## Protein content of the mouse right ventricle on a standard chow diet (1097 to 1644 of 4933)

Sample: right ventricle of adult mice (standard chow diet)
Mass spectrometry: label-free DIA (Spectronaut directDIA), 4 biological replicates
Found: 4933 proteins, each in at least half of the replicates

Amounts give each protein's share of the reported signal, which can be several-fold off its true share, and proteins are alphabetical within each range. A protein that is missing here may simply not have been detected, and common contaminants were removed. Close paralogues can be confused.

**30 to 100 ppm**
Abcd3; Acadsb; Aco1; Acox1; Ahnak2; Aldh7a1; Apip; Apoe; Arf5; Arpc5l; Arpin; Ca2; Cand2; Capza1; Ccdc141; Cct5; Cd151; Cenpv; Cnbp; Coa7; Cops4; Coq5; Cst3; Cyb5r1.
Dnajc11; Eif3a; Eif3c; Eln; Emilin1; Fitm1; Gars1; Get3; Glul; Gmpr2; Grb2; Grn; Hdhd2; Hdlbp; Hnrnpl; Hspa12b; Lama4; Lamp1; Lmod2; Mapre1; Memo1; Mgll; Mien1; Mpst.
Mrpl15; Mrpl24; Mrpl38; Mrpl40; Mrpl50; Mrpl9; Mrps27; Mterf2; Mtus2; Myh14; Myot; Ndufaf1; Npm1; Nudt8; Pabpc1; Pabpc4; Pafah1b1; Pdp1; Plin3; Popdc2; Pptc7; Prelp; Prkaa2; Prkar2a.
Psmd9; Ptcd3; Rab12; Rab21; Rars1; Rdh14; Rhot2; Rpl30; Rpn1; Rps12; Rps7; Scarb2; Sgcd; Slc25a42; Snrpd2; Spag9; Stip1; Syne2; Tcap; Tecr; Tmem186; Tmem38a; Tmlhe; Tnks1bp1.
Tpd52l2; Tppp3; Ybx2.

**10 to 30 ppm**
Aamdc; Abca9; Abcb10; Abcb4; Abcb7; Abcc9; Acaa1a; Acaca; Acad11; Acly; Acot7; Actr10; Actr3.
Actr3b; Adck1; Add3; Adhfe1; Adrm1; Afdn; Afg3l2; Ahsa1; Aimp2; Alad; Aldh1a1; Aldh1b1; Aldh3a2.
Aldh9a1; Ampd3; Ank3; Ap1b1; Ap2a2; Ap2b1; Ap2m1; Apeh; Arl8b; Arpc2; Arpp19; As3mt; Aspn.
Atad1; Atic; Atp2b1; Atp6v1b2; Atpsckmt; Bag2; Bag6; Bcap31; Bcs1l; Blmh; Blvra; Bola1; Bpgm.
Bpnt1; Ca14; Cacna2d1; Calu; Cand1; Cars2; Cast; Cav2; Cavin2; Cavin3; Cbr4; Cct2; Cct3.
Cd200; Cd34; Cd59a; Cd93; Cdc37; Cds2; Chchd4; Chchd6; Chmp4b; Chpt1; Clic5; Clip1; Clpb.
Clpx; Clta; Cmya5; Coa3; Comt; Copa; Cops3; Cops8; Coq4; Coro6; Cox7a2l; Cp; Cpne3.
Cpped1; Crk; Cryz; Cse1l; Csnk2a1; Csnk2b; Ctbp1; Ctnna2; Cul5; Cyct; Cygb; Dap3; Dcakd.
Dctn1; Ddost; Ddx1; Dek; Dhdh; Dhodh; Dhrs1; Dhrs11; Dhrs7c; Dhx9; Dmac1; Dnaja4; Dnajb4.
Dnajb6; Dnm2; Dpep1; Dpt; Dpysl2; Dusp3; Dut; Dysf; Eif2s2; Eif2s3x; Eif3f; Eif4g1; Elavl1.
Emd; Eml1; Epb41l2; Ephx1; Etf1; Ezr; F2; Fah; Fahd1; Fahd2a; Farsb; Fdxr; Fgf1.
Fkbp2; Fkbp8; Flad1; Flnb; Flot1; Fmo1; Fn3k; Fxr1; Fyco1; Gadd45gip1; Galm; Gcdh; Gfer.
Gfm2; Ggct; Gimap4; Gmps; Gna11; Gnb1; Gng5; Gpd2; Grsf1; Gsk3b; Gsr; Guf1; Guk1.
H2ax; Hapln1; Hars1; Hdgfl2; Hint1; Hmox2; Hnrnpf; Hnrnph1; Hnrnph2; Hnrnph3; Hnrnpm; Hnrnpul2; Hprt1.
Hsd17b8; Hspa12a; Hspa2; Hspa4; Hspa4l; Ide; Igf2r; Ighg1; Impa2; Iscu; Itga6; Itih2; Khsrp.
Kifc3; Kpna2; Kyat1; Lamtor1; Lancl1; Lbr; Lclat1; Lifr; Lin7c; Lman1; Lmcd1; Lnpk; Lpp.
Lrg1; Lyrm4; Lzic; Macf1; Macroh2a1; Maip1; Map1lc3b; Map3k20; Mapk1; Mapk3; Mapk8ip3; Mapre3; Marcks.
Mavs; Mcam; Mfap5; Mipep; Mix23; Mmaa; Mocs3; Mpi; Mri1; Mrpl13; Mrpl16; Mrpl17; Mrpl18.
Mrpl22; Mrpl28; Mrpl39; Mrpl4; Mrpl43; Mrpl45; Mrpl46; Mrpl47; Mrpl55; Mrpl58; Mrps16; Mrps18b; Mrps22.
Mrps23; Mrps30; Mrps34; Mrps5; Mrps6; Mrps7; Msi2; Mt1; Mtap; Mtdh; Mtfr1l; Mthfd1; Mup18/Mup6/Mup11.
Mvp; Myadm; Myl11; Myl7; Myl9; Myo18a; Nae1; Nagk; Nampt; Nap1l1; Napa; Naprt; Nedd8.
Nfic; Nherf2; Nit1; Nlrx1; Nomo1; Npr2; Nrap; Nudc; Nudt7; Ola1; Oplah; Osbp2; Oxa1l.
Pafah1b2; Pank4; Parvb; Pcbd2; Pdcd5; Pdcd6ip; Pdf; Pdia4; Pecam1; Pfdn2; Pgrmc2; Pi4k2a; Plaa.
Plekha6; Plg; Plin2; Plin5; Pls3; Pm20d2; Pnp; Pnpt1; Podxl; Pon3; Por; Ppid; Ppil1.
Ppm1b; Ppm1k; Ppp1ca; Ppp1r14c; Ppp2r2a; Ppp2r5a; Ppp3ca; Ppp3cb; Prkcsh; Prpf19; Psma2; Psma3; Psma6.
Psmb4; Psmb7; Psmc5; Psmd12; Psmd14; Psmd2; Psmd8; Psme2; Ptges3; Ptma; Ptpn11; Pts; Pvalb.
Pxmp2; Protein C19orf12 homolog (Q8WUR0); QNG1; Qrsl1; Rab18; Rab1a; Rab1b; Rab3a; Rab4a; Rab5a; Rab5c; Rab6a; Rad23a.
Ranbp1; Rap1b; Rbm3; Rock1; Rpl36a; Rpl38; Rpl3l; Rps29; Rras; RTRAF; S100a11; S2bpcox16; Sars1.
Sco2; Scrn2; Sdhaf2; Sec23a; Septin2; Serbp1; Serhl; Serpinb6b; Serpine2; Sgcb; Sgta; Sh3bgrl; Sh3bgrl3.
Sh3glb1; Sh3kbp1; Sh3pxd2a; Sirt3; Slc12a7; Slc30a9; Slk; Smim20; Snrpd3; Snrpg; Snta1; Snx3; Sorbs3.
Sptb; Srpk2; Ssbp1; Ssr1; Stk39; Stx12; Stx7; Sub1; Sun2; Supv3l1; Svil; Sync; Syncrip.
Synpo2l; Tango2; Tardbp; Tbca; Tbcb; Tfg; Timm17b; Timm21; Timm22; Tmed4; Tmed9; Tmem256; Tmod2.
Tmod4; Tmx2; Tmx4; Tnxb; Tollip; Tom1l2; Top1mt; Tpm3-rs7; Trim54; Trim55; Tsfm; Tubb2a; Txlna.
Txnrd1; Ube2d3/Ube2d2; Ubxn1; Uchl1; Ucp3; Ufd1; Ugp2; Usp13; Utrn; Vars1; Vps26b; Vps29; Vwa1.
Vwa5a; Wfs1; Xpnpep1; Yars1; Yars2; Ybx3; Zyx.